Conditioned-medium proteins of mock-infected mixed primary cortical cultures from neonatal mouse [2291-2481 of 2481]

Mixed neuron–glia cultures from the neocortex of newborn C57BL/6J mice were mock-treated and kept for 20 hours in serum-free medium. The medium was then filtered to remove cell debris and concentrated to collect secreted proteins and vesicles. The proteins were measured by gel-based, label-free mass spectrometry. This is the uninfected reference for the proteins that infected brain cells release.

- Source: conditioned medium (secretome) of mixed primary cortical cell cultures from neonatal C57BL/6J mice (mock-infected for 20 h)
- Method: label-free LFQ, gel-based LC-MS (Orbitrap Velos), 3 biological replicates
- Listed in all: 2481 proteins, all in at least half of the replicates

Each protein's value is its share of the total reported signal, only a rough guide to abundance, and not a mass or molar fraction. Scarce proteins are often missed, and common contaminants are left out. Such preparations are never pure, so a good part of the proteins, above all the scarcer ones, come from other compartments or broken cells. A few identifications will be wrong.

Cxadr: 4.6 ppm; Yrdc: 4.6 ppm, seen in 2 of 3; Ndufa7: 4.6 ppm, seen in 2 of 3; Sdf2l1: 4.6 ppm, seen in 2 of 3; Rpl32: 4.6 ppm, seen in 2 of 3; Serhl: 4.5 ppm, seen in 2 of 3; Pabpc4: 4.5 ppm, seen in 2 of 3; Man2a2: 4.5 ppm, seen in 2 of 3; Dnaaf5: 4.4 ppm, seen in 2 of 3; Dnajc10: 4.4 ppm, seen in 2 of 3; Tnpo2: 4.4 ppm, seen in 2 of 3; Cpd: 4.4 ppm, seen in 2 of 3; Ndufs3: 4.4 ppm, seen in 2 of 3; Snx5: 4.4 ppm, seen in 2 of 3; Ndufs4: 4.3 ppm, seen in 2 of 3.
Tatdn1: 4.3 ppm, seen in 2 of 3; Nudt4: 4.3 ppm, seen in 2 of 3; Mrpl12: 4.3 ppm, seen in 2 of 3; Eppk1: 4.2 ppm, seen in 2 of 3; Znrd2: 4.2 ppm, seen in 2 of 3; Hsd17b10: 4.2 ppm; Etfb: 4.1 ppm; Irf2bp1: 4.1 ppm, seen in 2 of 3; Plxna1: 4.1 ppm, seen in 2 of 3; Cnot9: 4.1 ppm, seen in 2 of 3; Pkp1: 4.1 ppm, seen in 2 of 3; Nsf: 4.1 ppm, seen in 2 of 3; Septin10: 4.1 ppm, seen in 2 of 3; Snca: 4 ppm, seen in 2 of 3; Tp53rkb: 4 ppm, seen in 2 of 3.
Yeats4: 4 ppm; Spryd4: 4 ppm, seen in 2 of 3; Llgl1: 4 ppm, seen in 2 of 3; Gdpd1: 4 ppm, seen in 2 of 3; Tdp1: 3.9 ppm, seen in 2 of 3; Cyb5r4: 3.9 ppm, seen in 2 of 3; Sorcs1: 3.9 ppm; Commd1: 3.9 ppm, seen in 2 of 3; Arfip2: 3.9 ppm, seen in 2 of 3; Gabpa: 3.9 ppm, seen in 2 of 3; Gcat: 3.9 ppm, seen in 2 of 3; Cmpk2: 3.9 ppm, seen in 2 of 3; Flrt3: 3.9 ppm, seen in 2 of 3; Uqcrfs1: 3.9 ppm; Atp6v0d1: 3.8 ppm, seen in 2 of 3.
Xrcc5: 3.8 ppm, seen in 2 of 3; Clvs1: 3.8 ppm, seen in 2 of 3; Wdr11: 3.8 ppm, seen in 2 of 3; Ubr1: 3.8 ppm, seen in 2 of 3; Trappc4: 3.8 ppm, seen in 2 of 3; Atp5me: 3.8 ppm; Trio: 3.7 ppm, seen in 2 of 3; Ckap4: 3.7 ppm; Gbp3: 3.7 ppm, seen in 2 of 3; Tm9sf4: 3.7 ppm, seen in 2 of 3; Ppt2: 3.7 ppm, seen in 2 of 3; Nup37: 3.7 ppm, seen in 2 of 3; Pacs2: 3.6 ppm, seen in 2 of 3; Bnip1: 3.6 ppm, seen in 2 of 3; Drap1: 3.6 ppm, seen in 2 of 3.
Msto1: 3.5 ppm, seen in 2 of 3; Hpca: 3.5 ppm, seen in 2 of 3; Hdac6: 3.5 ppm, seen in 2 of 3; Ethe1: 3.5 ppm, seen in 2 of 3; Actn2: 3.5 ppm, seen in 2 of 3; Vdac3: 3.5 ppm, seen in 2 of 3; Tcof1: 3.5 ppm, seen in 2 of 3; Sumf1: 3.4 ppm, seen in 2 of 3; Pola1: 3.4 ppm, seen in 2 of 3; Mblac1: 3.4 ppm, seen in 2 of 3; Ttc1: 3.4 ppm, seen in 2 of 3; Atp1a1: 3.4 ppm; Slc12a2: 3.3 ppm, seen in 2 of 3; Nck1: 3.3 ppm, seen in 2 of 3; Lrrn1: 3.3 ppm, seen in 2 of 3.
Akap9: 3.3 ppm, seen in 2 of 3; M6pr: 3.3 ppm, seen in 2 of 3; Emd: 3.2 ppm, seen in 2 of 3; Commd4: 3.2 ppm, seen in 2 of 3; Ogdhl: 3.2 ppm, seen in 2 of 3; Fadd: 3.2 ppm, seen in 2 of 3; Stx1a: 3.2 ppm, seen in 2 of 3; Pdgfra: 3.2 ppm, seen in 2 of 3; Frg1: 3.2 ppm, seen in 2 of 3; Brd4: 3.2 ppm, seen in 2 of 3; Ccdc134: 3.1 ppm, seen in 2 of 3; Casp7: 3.1 ppm, seen in 2 of 3; Lamtor4: 3.1 ppm, seen in 2 of 3; Cntf: 3.1 ppm, seen in 2 of 3; Dlg4: 3.1 ppm, seen in 2 of 3.
Slc25a11: 3 ppm, seen in 2 of 3; Ttc3: 3 ppm, seen in 2 of 3; Ermp1: 3 ppm, seen in 2 of 3; Pcca: 3 ppm, seen in 2 of 3; Lgalsl: 3 ppm, seen in 2 of 3; Mrpl10: 2.9 ppm, seen in 2 of 3; Mccc1: 2.9 ppm, seen in 2 of 3; Stat1: 2.9 ppm, seen in 2 of 3; Inppl1: 2.9 ppm, seen in 2 of 3; Stx8: 2.9 ppm, seen in 2 of 3; Ctcf: 2.9 ppm, seen in 2 of 3; Tbl2: 2.9 ppm, seen in 2 of 3; Hspa2: 2.9 ppm, seen in 2 of 3; Cyc1: 2.8 ppm; Por: 2.8 ppm, seen in 2 of 3.
Snx16: 2.8 ppm; Tmed2: 2.8 ppm, seen in 2 of 3; Lrrc59: 2.8 ppm, seen in 2 of 3; Aldh1l2: 2.8 ppm, seen in 2 of 3; Csmd1: 2.7 ppm, seen in 2 of 3; Nrp2: 2.7 ppm, seen in 2 of 3; Banf1: 2.7 ppm, seen in 2 of 3; Ralb: 2.7 ppm, seen in 2 of 3; Ik: 2.7 ppm, seen in 2 of 3; Prkaa1: 2.7 ppm, seen in 2 of 3; Ylpm1: 2.6 ppm; Rab31: 2.6 ppm; Ptp4a2: 2.6 ppm, seen in 2 of 3; Ndufa10: 2.6 ppm, seen in 2 of 3; Msi1: 2.6 ppm, seen in 2 of 3.
Syngr3: 2.6 ppm, seen in 2 of 3; Atp5f1c: 2.6 ppm; Cpne3: 2.5 ppm, seen in 2 of 3; Myo5a: 2.5 ppm, seen in 2 of 3; Pals1: 2.5 ppm, seen in 2 of 3; Etfa: 2.5 ppm; Shank2: 2.5 ppm, seen in 2 of 3; Atp5mk: 2.5 ppm, seen in 2 of 3; Etfdh: 2.4 ppm; Gba1: 2.4 ppm; Fubp3: 2.4 ppm; Cntnap2: 2.4 ppm, seen in 2 of 3; Chlsn: 2.3 ppm, seen in 2 of 3; Synrg: 2.3 ppm, seen in 2 of 3; Acad9: 2.3 ppm.
Itga6: 2.2 ppm; Yy1/Yy2: 2.2 ppm, seen in 2 of 3; Cyb5b: 2.2 ppm, seen in 2 of 3; Coq9: 2.1 ppm, seen in 2 of 3; Gatad2a: 2.1 ppm, seen in 2 of 3; Snap29: 2.1 ppm, seen in 2 of 3; Uqcrc2: 2.1 ppm, seen in 2 of 3; Pdlim1: 2.1 ppm, seen in 2 of 3; Zeb2: 2 ppm, seen in 2 of 3; Syp: 2 ppm, seen in 2 of 3; Homer3: 2 ppm, seen in 2 of 3; Prpf6: 1.9 ppm, seen in 2 of 3; Slc25a1: 1.9 ppm, seen in 2 of 3; Pgrmc2: 1.8 ppm, seen in 2 of 3; Cavin1: 1.8 ppm, seen in 2 of 3.
Cdh20/Cdh7: 1.8 ppm, seen in 2 of 3; Acaa1a/Acaa1b: 1.8 ppm, seen in 2 of 3; Tmed10: 1.8 ppm, seen in 2 of 3; Ptprj: 1.8 ppm, seen in 2 of 3; Rab23: 1.8 ppm, seen in 2 of 3; Pccb: 1.8 ppm, seen in 2 of 3; Fxr1: 1.7 ppm, seen in 2 of 3; Smu1: 1.7 ppm, seen in 2 of 3; Myof: 1.7 ppm, seen in 2 of 3; Gria2: 1.7 ppm, seen in 2 of 3; Sema5b: 1.6 ppm, seen in 2 of 3; Vdac2: 1.6 ppm, seen in 2 of 3; Amer2: 1.6 ppm, seen in 2 of 3; Mlec: 1.6 ppm, seen in 2 of 3; Arhgap12: 1.6 ppm, seen in 2 of 3.
Syt1: 1.6 ppm, seen in 2 of 3; Ndufa6: 1.5 ppm, seen in 2 of 3; Palld: 1.5 ppm, seen in 2 of 3; Idh3b: 1.4 ppm, seen in 2 of 3; Dlst: 1.3 ppm, seen in 2 of 3; Mcm2: 1.2 ppm, seen in 2 of 3; Fhl3: 1.2 ppm, seen in 2 of 3; Hadha: 1.2 ppm, seen in 2 of 3; Ndufa13: 1.2 ppm, seen in 2 of 3; Scarb2: 1.1 ppm, seen in 2 of 3; Atp5pd: 1.1 ppm; Sucla2: 1.1 ppm, seen in 2 of 3; Zbtb20: 1.1 ppm, seen in 2 of 3; Ass1: 1.1 ppm, seen in 2 of 3; Ndufs2: 1.1 ppm, seen in 2 of 3.
Sv2a: 1.1 ppm, seen in 2 of 3; Itgav: 1 ppm, seen in 2 of 3; Chmp2b: 0.99 ppm, seen in 2 of 3; Tmx1: 0.93 ppm, seen in 2 of 3; Acot13: 0.91 ppm, seen in 2 of 3; Dcakd: 0.88 ppm, seen in 2 of 3; Rpn2: 0.67 ppm, seen in 2 of 3; Sdhb: 0.63 ppm, seen in 2 of 3; Tmed7: 0.6 ppm, seen in 2 of 3; Enpp6: 0.59 ppm, seen in 2 of 3; Gpd2: 0.22 ppm, seen in 2 of 3.